== Apis mellifera Protein dj-1beta (LOC551882) ==

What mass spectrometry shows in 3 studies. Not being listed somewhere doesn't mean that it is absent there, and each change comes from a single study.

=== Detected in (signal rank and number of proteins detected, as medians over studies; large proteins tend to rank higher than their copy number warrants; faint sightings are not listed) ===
whole body — #120 of 1700 (1 study)
sperm — #320 of 3400 (1 study)
venom — #260 of 450 (1 study)